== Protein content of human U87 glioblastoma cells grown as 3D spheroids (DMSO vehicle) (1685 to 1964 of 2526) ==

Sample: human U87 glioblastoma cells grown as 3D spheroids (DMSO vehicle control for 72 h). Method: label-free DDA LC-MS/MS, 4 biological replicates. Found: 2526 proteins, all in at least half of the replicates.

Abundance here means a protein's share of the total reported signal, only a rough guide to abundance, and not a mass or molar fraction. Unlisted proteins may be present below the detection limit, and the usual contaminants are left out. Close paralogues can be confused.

GOLGB1 (Golgin subfamily B member 1): 20 ppm; GEMIN5 (Gem-associated protein 5): 20 ppm; PSD3 (PH and SEC7 domain-containing protein 3): 20 ppm; MAPK14 (Mitogen-activated protein kinase 14): 20 ppm; PRRC1 (Protein PRRC1): 20 ppm; MXRA7 (Matrix-remodeling-associated protein 7): 20 ppm; PDHA1 (Pyruvate dehydrogenase E1 component subunit alpha, somatic form, mitochondrial): 20 ppm; PSMB1 (Proteasome subunit beta type-1): 20 ppm; NELFB (Negative elongation factor B): 20 ppm; RRAD (GTP-binding protein RAD): 20 ppm, seen in 3 of 4; KRT19 (Keratin, type I cytoskeletal 19): 20 ppm; GLA (Alpha-galactosidase A): 19 ppm; GSK3B (Glycogen synthase kinase-3 beta): 19 ppm.
MCTP2 (Multiple C2 and transmembrane domain-containing protein 2): 19 ppm; SUCLG1 (Succinate--CoA ligase [ADP/GDP-forming] subunit alpha, mitochondrial): 19 ppm; RPP40 (Ribonuclease P protein subunit p40): 19 ppm; TRIO (Triple functional domain protein): 19 ppm; METAP2 (Methionine aminopeptidase 2): 19 ppm; H2BC26 (Histone H2B type 3-B): 19 ppm; LMF1 (Lipase maturation factor 1): 19 ppm; SDC4 (Syndecan-4): 19 ppm; ARHGEF6 (Rho guanine nucleotide exchange factor 6): 19 ppm, seen in 3 of 4; PARVA (Alpha-parvin): 19 ppm; SAMD9L (Sterile alpha motif domain-containing protein 9-like): 19 ppm; TRIM29 (Tripartite motif-containing protein 29): 19 ppm; BNIP2 (BCL2/adenovirus E1B 19 kDa protein-interacting protein 2): 19 ppm.
VTA1 (Vacuolar protein sorting-associated protein VTA1 homolog): 19 ppm; NAGK (N-acetyl-D-glucosamine kinase): 19 ppm; GNG12 (Guanine nucleotide-binding protein G(I)/G(S)/G(O) subunit gamma-12): 19 ppm; MAGED1 (Melanoma-associated antigen D1): 19 ppm; MYADM (Myeloid-associated differentiation marker): 19 ppm; BMS1 (Ribosome biogenesis protein BMS1 homolog): 19 ppm; UTP15 (U3 small nucleolar RNA-associated protein 15 homolog): 19 ppm; PSMD14 (26S proteasome non-ATPase regulatory subunit 14): 18 ppm; HPDL (4-hydroxyphenylpyruvate dioxygenase-like protein): 18 ppm; TUBGCP2 (Gamma-tubulin complex component 2): 18 ppm; SYNGR2 (Synaptogyrin-2): 18 ppm; COPG2 (Coatomer subunit gamma-2): 18 ppm; PPIL1 (Peptidyl-prolyl cis-trans isomerase-like 1): 18 ppm.
MYG1 (MYG1 exonuclease): 18 ppm; NOP2 (28S rRNA (cytosine(4447)-C(5))-methyltransferase): 18 ppm; TP53BP1 (TP53-binding protein 1): 18 ppm; MYO9B (Unconventional myosin-IXb): 18 ppm; AIFM1 (Apoptosis-inducing factor 1, mitochondrial): 18 ppm; KHSRP (Far upstream element-binding protein 2): 18 ppm; BAX (Apoptosis regulator BAX): 18 ppm; TAP2 (Antigen peptide transporter 2): 18 ppm; B4GAT1 (Beta-1,4-glucuronyltransferase 1): 18 ppm; FBXO7 (F-box only protein 7): 18 ppm; KIF27 (Kinesin-like protein KIF27): 18 ppm; METTL5 (rRNA N(6)-adenosine-methyltransferase METTL5): 18 ppm; UFSP2 (Ufm1-specific protease 2): 18 ppm.
ACOT1 (Acyl-coenzyme A thioesterase 1): 18 ppm; SRI (Sorcin): 18 ppm; SYNCRIP (Heterogeneous nuclear ribonucleoprotein Q): 18 ppm; EEF1B2 (Elongation factor 1-beta): 18 ppm; MRPL44 (Large ribosomal subunit protein mL44): 18 ppm; CALM3 (Calmodulin-3): 17 ppm; PPCS (Phosphopantothenate--cysteine ligase): 17 ppm; STXBP3 (Syntaxin-binding protein 3): 17 ppm; CIAO1 (Probable cytosolic iron-sulfur protein assembly protein CIAO1): 17 ppm; EPDR1 (Mammalian ependymin-related protein 1): 17 ppm; DDRGK1 (DDRGK domain-containing protein 1): 17 ppm; HNRNPL (Heterogeneous nuclear ribonucleoprotein L): 17 ppm; AKT1 (RAC-alpha serine/threonine-protein kinase): 17 ppm.
ITCH (E3 ubiquitin-protein ligase Itchy homolog): 17 ppm; IST1 (IST1 homolog): 17 ppm; NUB1 (NEDD8 ultimate buster 1): 17 ppm; PROS1 (Vitamin K-dependent protein S): 17 ppm; TMCO3 (Transmembrane and coiled-coil domain-containing protein 3): 17 ppm, seen in 3 of 4; EXOC5 (Exocyst complex component 5): 17 ppm; GNPAT (Dihydroxyacetone phosphate acyltransferase): 17 ppm; NR3C1 (Glucocorticoid receptor): 17 ppm; VAMP7 (Vesicle-associated membrane protein 7): 17 ppm; VPS33B (Vacuolar protein sorting-associated protein 33B): 17 ppm; MYCBP2 (E3 ubiquitin-protein ligase MYCBP2): 17 ppm; ZC3H18 (Zinc finger CCCH domain-containing protein 18): 17 ppm; CALU (Calumenin): 17 ppm.
DENND4C (DENN domain-containing protein 4C): 17 ppm, seen in 2 of 4; C1QBP (Complement component 1 Q subcomponent-binding protein, mitochondrial): 17 ppm; RANBP1 (Ran-specific GTPase-activating protein): 17 ppm; SRSF10 (Serine/arginine-rich splicing factor 10): 17 ppm; XRN2 (5'-3' exoribonuclease 2): 17 ppm; PITPNM1 (Membrane-associated phosphatidylinositol transfer protein 1): 17 ppm; NEMF (Ribosome quality control complex subunit NEMF): 16 ppm; RPL36AL (Ribosomal protein eL42-like): 16 ppm; BPNT1 (3'(2'),5'-bisphosphate nucleotidase 1): 16 ppm; UBA5 (Ubiquitin-like modifier-activating enzyme 5): 16 ppm; PAFAH1B3 (Platelet-activating factor acetylhydrolase IB subunit alpha1): 16 ppm; CHST14 (Carbohydrate sulfotransferase 14): 16 ppm; STRIP1 (Striatin-interacting protein 1): 16 ppm.
ENDOD1 (Endonuclease domain-containing 1 protein): 16 ppm; AGPAT5 (1-acyl-sn-glycerol-3-phosphate acyltransferase epsilon): 16 ppm, seen in 3 of 4; TMEM41A (Transmembrane protein 41A): 16 ppm; PIGU (GPI-anchor transamidase component PIGU): 16 ppm; RBBP7 (Histone-binding protein RBBP7): 16 ppm; SMC2 (Structural maintenance of chromosomes protein 2): 16 ppm; PFKFB2 (6-phosphofructo-2-kinase/fructose-2,6-bisphosphatase 2): 16 ppm; FAM120B (Constitutive coactivator of peroxisome proliferator-activated receptor gamma): 16 ppm; CLPP (ATP-dependent Clp protease proteolytic subunit, mitochondrial): 16 ppm; SERPINB8 (Serpin B8): 16 ppm; SVIL (Supervillin): 16 ppm; BUB3 (Mitotic checkpoint protein BUB3): 16 ppm; APOL2 (Apolipoprotein L2): 16 ppm, seen in 3 of 4.
ANP32A (Acidic leucine-rich nuclear phosphoprotein 32 family member A): 16 ppm; COX7C (Cytochrome c oxidase subunit 7C, mitochondrial): 16 ppm; HMGCL (Hydroxymethylglutaryl-CoA lyase, mitochondrial): 16 ppm; COG8 (Conserved oligomeric Golgi complex subunit 8): 16 ppm, seen in 3 of 4; EML2 (Echinoderm microtubule-associated protein-like 2): 16 ppm; CD63 (CD63 antigen): 16 ppm, seen in 2 of 4; PLA2G4A (Cytosolic phospholipase A2): 16 ppm; PTGS2 (Prostaglandin G/H synthase 2): 16 ppm; GSK3A (Glycogen synthase kinase-3 alpha): 16 ppm; PHGDH (D-3-phosphoglycerate dehydrogenase): 15 ppm; RICTOR (Rapamycin-insensitive companion of mTOR): 15 ppm; SAR1A (Small COPII coat GTPase SAR1A): 15 ppm; GRHPR (Glyoxylate reductase/hydroxypyruvate reductase): 15 ppm.
ARFGAP1 (ADP-ribosylation factor GTPase-activating protein 1): 15 ppm; CPOX (Oxygen-dependent coproporphyrinogen-III oxidase, mitochondrial): 15 ppm; JMJD6 (Bifunctional arginine demethylase and lysyl-hydroxylase JMJD6): 15 ppm; CDV3 (Protein CDV3 homolog): 15 ppm; ERAP2 (Endoplasmic reticulum aminopeptidase 2): 15 ppm; PSMA6 (Proteasome subunit alpha type-6): 15 ppm; BLVRB (Flavin reductase (NADPH)): 15 ppm; RAE1 (mRNA export factor RAE1): 15 ppm; IKBKB (Inhibitor of nuclear factor kappa-B kinase subunit beta): 15 ppm; P2RX4 (P2X purinoceptor 4): 15 ppm, seen in 2 of 4; SNX6 (Sorting nexin-6): 15 ppm; DDX21 (Nucleolar RNA helicase 2): 15 ppm; SFN (14-3-3 protein sigma): 15 ppm.
TBL3 (Transducin beta-like protein 3): 15 ppm; SLC7A2 (Cationic amino acid transporter 2): 15 ppm; DCUN1D1 (DCN1-like protein 1): 15 ppm; DDX56 (Probable ATP-dependent RNA helicase DDX56): 15 ppm; SF3B6 (Splicing factor 3B subunit 6): 15 ppm; DOCK1 (Dedicator of cytokinesis protein 1): 15 ppm; PRCP (Lysosomal Pro-X carboxypeptidase): 15 ppm; PAK1IP1 (p21-activated protein kinase-interacting protein 1): 15 ppm; LPGAT1 (Acyl-CoA:lysophosphatidylglycerol acyltransferase 1): 15 ppm; TLN2 (Talin-2): 14 ppm; DCAF1 (DDB1- and CUL4-associated factor 1): 14 ppm; ATP6V1G1 (V-type proton ATPase subunit G 1): 14 ppm; VAPB (Vesicle-associated membrane protein-associated protein B/C): 14 ppm.
ARPC5L (Actin-related protein 2/3 complex subunit 5-like protein): 14 ppm; POP1 (Ribonucleases P/MRP protein subunit POP1): 14 ppm; TMEM214 (Transmembrane protein 214): 14 ppm; CD109 (CD109 antigen): 14 ppm; CEBPZ (CCAAT/enhancer-binding protein zeta): 14 ppm; NBAS (NBAS subunit of NRZ tethering complex): 14 ppm; MRPS2 (Small ribosomal subunit protein uS2m): 14 ppm; CD59 (CD59 glycoprotein): 14 ppm; RAP1GDS1 (Rap1 GTPase-GDP dissociation stimulator 1): 14 ppm; HLA-DRA (HLA class II histocompatibility antigen, DR alpha chain): 14 ppm; PPP3CA (Protein phosphatase 3 catalytic subunit alpha): 14 ppm; MRPL1 (Large ribosomal subunit protein uL1m): 14 ppm; S100A9 (Protein S100-A9): 14 ppm, seen in 3 of 4.
SLC25A24 (Mitochondrial adenyl nucleotide antiporter SLC25A24): 14 ppm; UBE2H (Ubiquitin-conjugating enzyme E2 H): 14 ppm; MFSD11 (UNC93-like protein MFSD11): 14 ppm, seen in 3 of 4; HSPA14 (Heat shock 70 kDa protein 14): 14 ppm; FAH (Fumarylacetoacetase): 14 ppm; PCK2 (Phosphoenolpyruvate carboxykinase [GTP], mitochondrial): 14 ppm; SEC13 (Protein SEC13 homolog): 14 ppm; NDUFC2 (NADH dehydrogenase [ubiquinone] 1 subunit C2): 14 ppm; BROX (BRO1 domain-containing protein BROX): 13 ppm; CLCN7 (H(+)/Cl(-) exchange transporter 7): 13 ppm; DDX41 (Probable ATP-dependent RNA helicase DDX41): 13 ppm; NUP37 (Nucleoporin Nup37): 13 ppm; PLPP3 (Phospholipid phosphatase 3): 13 ppm.
PARP4 (Protein mono-ADP-ribosyltransferase PARP4): 13 ppm; EML1 (Echinoderm microtubule-associated protein-like 1): 13 ppm; MAP2K3 (Dual specificity mitogen-activated protein kinase kinase 3): 13 ppm; EHD1 (EH domain-containing protein 1): 13 ppm; UBE2O ((E3-independent) E2 ubiquitin-conjugating enzyme): 13 ppm; PGRMC2 (Membrane-associated progesterone receptor component 2): 13 ppm; NUDT2 (Bis(5'-nucleosyl)-tetraphosphatase [asymmetrical]): 13 ppm; NPTN (Neuroplastin): 13 ppm; TSNAX (Translin-associated protein X): 13 ppm; CCZ1B (Vacuolar fusion protein CCZ1 homolog B): 13 ppm, seen in 2 of 4; SH3BGRL3 (SH3 domain-binding glutamic acid-rich-like protein 3): 13 ppm; ACYP1 (Acylphosphatase-1): 13 ppm; POGLUT2 (Protein O-glucosyltransferase 2): 13 ppm.
DYNLL2 (Dynein light chain 2, cytoplasmic): 13 ppm; SUMO1 (Small ubiquitin-related modifier 1): 13 ppm; HNRNPH2 (Heterogeneous nuclear ribonucleoprotein H2): 13 ppm; EMC3 (ER membrane protein complex subunit 3): 13 ppm; STAG2 (Cohesin subunit SA-2): 13 ppm; ACO2 (Aconitate hydratase, mitochondrial): 13 ppm; PRKACB (cAMP-dependent protein kinase catalytic subunit beta): 13 ppm; MAT2A (S-adenosylmethionine synthase isoform type-2): 13 ppm; MIPEP (Mitochondrial intermediate peptidase): 13 ppm; RIPOR1 (Rho family-interacting cell polarization regulator 1): 13 ppm; ARL3 (ADP-ribosylation factor-like protein 3): 13 ppm; SLC25A6 (ADP/ATP translocase 3): 13 ppm; TUBGCP3 (Gamma-tubulin complex component 3): 12 ppm.
NAT14 (Probable N-acetyltransferase 14): 12 ppm; NOP53 (Ribosome biogenesis protein NOP53): 12 ppm; BDH2 (Dehydrogenase/reductase SDR family member 6): 12 ppm; CMPK1 (UMP-CMP kinase): 12 ppm; GAK (Cyclin-G-associated kinase): 12 ppm; MAMDC2 (MAM domain-containing protein 2): 12 ppm; DDR2 (Discoidin domain-containing receptor 2): 12 ppm; ZNF326 (DBIRD complex subunit ZNF326): 12 ppm; DNAJB14 (DnaJ homolog subfamily B member 14): 12 ppm; RHOT1 (Mitochondrial Rho GTPase 1): 12 ppm; SNRPA1 (U2 small nuclear ribonucleoprotein A'): 12 ppm; FMR1 (Fragile X messenger ribonucleoprotein 1): 12 ppm; UBA2 (SUMO-activating enzyme subunit 2): 12 ppm.
MAPRE2 (Microtubule-associated protein RP/EB family member 2): 12 ppm; CLN6 (Ceroid-lipofuscinosis neuronal protein 6): 12 ppm; GOPC (Golgi-associated PDZ and coiled-coil motif-containing protein): 12 ppm; OASL (2'-5'-oligoadenylate synthase-like protein): 12 ppm; MARCHF5 (E3 ubiquitin-protein ligase MARCHF5): 12 ppm; COPS7A (COP9 signalosome complex subunit 7a): 12 ppm; MRPL4 (Large ribosomal subunit protein uL4m): 12 ppm; ELAC2 (Zinc phosphodiesterase ELAC protein 2): 12 ppm; ILVBL (2-hydroxyacyl-CoA lyase 2): 12 ppm; NUP133 (Nuclear pore complex protein Nup133): 12 ppm; SH3GL1 (Endophilin-A2): 12 ppm; RAB21 (Ras-related protein Rab-21): 12 ppm; MCM7 (DNA replication licensing factor MCM7): 12 ppm.
VPS39 (Vam6/Vps39-like protein): 12 ppm; APPL1 (DCC-interacting protein 13-alpha): 12 ppm; FMNL3 (Formin-like protein 3): 12 ppm, seen in 3 of 4; PGLS (6-phosphogluconolactonase): 12 ppm; SERPINB5 (Serpin B5): 12 ppm; STIP1 (Stress-induced-phosphoprotein 1): 12 ppm; ACY1 (Aminoacylase-1): 12 ppm; MRPS15 (Small ribosomal subunit protein uS15m): 12 ppm; ACBD3 (Golgi resident protein GCP60): 12 ppm; FKBP8 (Peptidyl-prolyl cis-trans isomerase FKBP8): 11 ppm; CHMP1B (Charged multivesicular body protein 1b): 11 ppm; SDHC (Succinate dehydrogenase cytochrome b560 subunit, mitochondrial): 11 ppm; MAP3K20 (Mitogen-activated protein kinase kinase kinase 20): 11 ppm.
AK4 (Adenylate kinase 4, mitochondrial): 11 ppm; DDX6 (Probable ATP-dependent RNA helicase DDX6): 11 ppm; SKIC2 (Superkiller complex protein 2): 11 ppm; TJP1 (Tight junction protein 1): 11 ppm; AASS (Alpha-aminoadipic semialdehyde synthase, mitochondrial): 11 ppm; EIF4B (Eukaryotic translation initiation factor 4B): 11 ppm; MIF (Macrophage migration inhibitory factor): 11 ppm; DNMT1 (DNA (cytosine-5)-methyltransferase 1): 11 ppm; DNAJC2 (DnaJ homolog subfamily C member 2): 11 ppm; EMC8 (ER membrane protein complex subunit 8): 11 ppm; CYBA (Cytochrome b-245 light chain): 11 ppm; THEM6 (Protein THEM6): 11 ppm; ACAA2 (3-ketoacyl-CoA thiolase, mitochondrial): 11 ppm.
PHB1 (Prohibitin 1): 11 ppm; SFXN1 (Sideroflexin-1): 11 ppm; ARAF (Serine/threonine-protein kinase A-Raf): 11 ppm; NDUFB10 (NADH dehydrogenase [ubiquinone] 1 beta subcomplex subunit 10): 11 ppm; ELOA (Elongin-A): 11 ppm; PSMG1 (Proteasome assembly chaperone 1): 11 ppm; ERP29 (Endoplasmic reticulum resident protein 29): 11 ppm; PPM1G (Protein phosphatase 1G): 11 ppm; HMGCS1 (Hydroxymethylglutaryl-CoA synthase, cytoplasmic): 11 ppm; DIP2B (Disco-interacting protein 2 homolog B): 11 ppm; NGLY1 (Peptide-N(4)-(N-acetyl-beta-glucosaminyl)asparagine amidase): 11 ppm; PKP1 (Plakophilin-1): 11 ppm, seen in 3 of 4; MIA3 (Transport and Golgi organization protein 1 homolog): 11 ppm, seen in 3 of 4.
TMEM87A (Transmembrane protein 87A): 11 ppm; CCT6B (T-complex protein 1 subunit zeta-2): 11 ppm; MESD (LRP chaperone MESD): 11 ppm; CSNK1A1 (Casein kinase I isoform alpha): 11 ppm; STK3 (Serine/threonine-protein kinase 3): 11 ppm; PDCD11 (Protein RRP5 homolog): 11 ppm; CPSF3 (Cleavage and polyadenylation specificity factor subunit 3): 11 ppm; SLC30A7 (Zinc transporter 7): 11 ppm; NCAPG (Condensin complex subunit 3): 10 ppm; OCIAD2 (OCIA domain-containing protein 2): 10 ppm; TLCD3A (TLC domain-containing protein 3A): 10 ppm; SORD (Sorbitol dehydrogenase): 10 ppm; OSBPL3 (Oxysterol-binding protein-related protein 3): 10 ppm.
COX7A2L (Cytochrome c oxidase subunit 7A2-like, mitochondrial): 10 ppm; AGAP3 (Arf-GAP with GTPase, ANK repeat and PH domain-containing protein 3): 10 ppm; CYCS (Cytochrome c): 10 ppm; ATP5F1E (ATP synthase F(1) complex subunit epsilon, mitochondrial): 10 ppm; KIF23 (Kinesin-like protein KIF23): 10 ppm; OXCT1 (Succinyl-CoA:3-ketoacid coenzyme A transferase 1, mitochondrial): 10 ppm; VAT1L (Synaptic vesicle membrane protein VAT-1 homolog-like): 10 ppm.